Stn1 (CST complex subunit STN1) in Rattus norvegicus

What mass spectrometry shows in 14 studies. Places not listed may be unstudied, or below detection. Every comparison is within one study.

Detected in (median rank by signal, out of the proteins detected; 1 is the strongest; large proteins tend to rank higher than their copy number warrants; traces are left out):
  INS-1 832/13 cells [rank 1200 of 3200 (1 study)]
  R28 cells [rank 1600 of 4200 (1 study)]
  INS-1E cells [rank 2600 of 10000 (1 study)]
  PC12 cells [rank 2400 of 3900 (1 study)]
  primitive heart tube [rank 3300 of 7100 (1 study)]
  heart primordium [rank 3500 of 7200 (1 study)]
  cultured neuronal cells [rank 3500 of 6300 (1 study)]
  frontal cortex [rank 3900 of 6700 (1 study)]
  kidney [rank 4900 of 7600 (2 studies, 4700 to 5100)]
  bone marrow mesenchymal stromal cells [rank 5000 of 7300 (1 study)]

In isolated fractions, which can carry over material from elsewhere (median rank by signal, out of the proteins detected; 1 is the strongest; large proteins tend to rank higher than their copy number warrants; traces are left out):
  INS-1E cells, membranes [rank 2400 of 9300 (1 study)]

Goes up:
  membrane-enriched fraction of rat L6 myoblast cell line differentiated into myotubes; 3 days of differentiation vs undifferentiated myoblasts: 1.9x (n=3)
  membrane-enriched fraction of rat L6 myoblast cell line differentiated into myotubes; 7-day myotubes vs undifferentiated myoblasts: 2.1x (n=3)

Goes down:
  colonic epithelial cells isolated from male Wistar Munich rats; bile acid diet (1% w/w, 10 days) vs control diet: 1.3x (n=5)
  rat PC12 cells (total cell lysate); ATG5 knockout vs wild type: 1.7x (n=3)

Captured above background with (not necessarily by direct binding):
  anti-AKAP2 immunoprecipitations from primary rat cardiac fibroblasts; AKAP2 immunoprecipitation vs control IgG: quantified only in AKAP2 IP (n=3)

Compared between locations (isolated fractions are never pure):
  Rattus norvegicus INS-1E cells; nucleus vs total lysate: 1.6x lower (n=3)